LRG1 (Leucine rich alpha-2-glycoprotein 1) in Equus caballus

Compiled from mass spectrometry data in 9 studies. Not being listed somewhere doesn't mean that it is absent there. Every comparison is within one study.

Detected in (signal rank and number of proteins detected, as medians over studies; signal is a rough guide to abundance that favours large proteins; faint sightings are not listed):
* blood serum; no. 8 of 110 (1 study)
* synovial fluid; no. 51 of 170 (1 study)
* blood plasma; no. 57 of 130 (1 study)
* deep digital flexor tendon; no. 450 of 3900 (1 study)
* common digital extensor tendon; no. 500 of 3800 (1 study)
* superficial digital flexor tendon; no. 550 of 4600 (1 study)
* seminal plasma; no. 260 of 550 (1 study)
* left atrium; no. 720 of 2800 (2 studies, 540 to 910)
* right atrium; no. 850 of 3000 (1 study)
* articular cartilage; no. 940 of 3000 (1 study)
* left ventricle; no. 1200 of 2700 (1 study)

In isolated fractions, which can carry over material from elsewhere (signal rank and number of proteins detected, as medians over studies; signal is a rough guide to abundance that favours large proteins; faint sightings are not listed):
* blood plasma, depleted of abundant proteins; no. 80 of 930 (1 study)